Title: RET1 – DNA-directed RNA polymerase III subunit RPC2, Saccharomyces cerevisiae

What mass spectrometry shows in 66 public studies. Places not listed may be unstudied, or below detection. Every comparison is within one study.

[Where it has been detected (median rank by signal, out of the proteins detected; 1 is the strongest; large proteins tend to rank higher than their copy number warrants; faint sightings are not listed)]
* cultured cells [no. 1300 of 3400 (57 studies, middle half 1000 to 1900)]
* meiotic cells [no. 1300 of 2600 (1 study)]

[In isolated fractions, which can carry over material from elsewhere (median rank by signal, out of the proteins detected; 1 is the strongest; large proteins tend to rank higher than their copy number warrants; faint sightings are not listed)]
* cultured cells, chromatin [no. 150 of 4300 (2 studies, 150 to 160)]
* cultured cells, nucleus [no. 260 of 3400 (1 study)]
* cultured cells, ribosomes [no. 350 of 1900 (1 study)]
* cultured cells, 78,000 g pellet [no. 660 of 2800 (1 study)]
* cultured cells, vacuolar membrane [no. 660 of 2600 (1 study)]
* cultured cells, 24,000 g pellet [no. 760 of 3400 (1 study)]
* cultured cells, insoluble fraction [no. 830 of 3200 (2 studies, 800 to 850)]
* cultured cells, 12,000 g pellet [no. 960 of 3600 (1 study)]

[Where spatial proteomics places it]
* nucleus [yeast cells]

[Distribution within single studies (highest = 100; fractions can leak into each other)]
* fractions of cultured cells: 24,000 g pellet 100, 78,000 g pellet 97, 12,000 g pellet 87, 6,000 g pellet 65, down to cytosol 43

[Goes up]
* 2 h recovery vs YPE growth, wild type — Saccharomyces cerevisiae cells — 1.6× (n=3)
* 41°C for 4 h vs 25°C, in wild-type — Saccharomyces cerevisiae BY4741 cells grown in YPD — 1.5× (n=3)

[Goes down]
* Zeocin vs untreated, in wild-type cells — chromatin fraction of alpha-factor G1-arrested Saccharomyces cerevisiae cells — 1.7× (n=3)

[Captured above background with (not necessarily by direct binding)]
* telomeric DNA bait vs control DNA bait pull-down — pull-downs with DNA baits from soluble protein extracts of wild-type Saccharomyces cerevisiae cells — 2× (n=4)
* Mcm4-GFP pull-down vs untagged control, both untreated — GFP-trap pull-downs from Saccharomyces cerevisiae W303 cells — 9.1× (n=4)
* Mcm4-GFP pull-down vs untagged control, both with MMS — GFP-trap pull-downs from Saccharomyces cerevisiae W303 cells — 6.7× (n=3)

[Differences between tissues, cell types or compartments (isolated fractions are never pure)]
* pellet vs supernatant fraction, unstressed — high-speed sedimentation fractions of cross-linked lysate of Saccharomyces cerevisiae cells expressing Myc-tagged Tpk3 — 1.8× higher (n=3)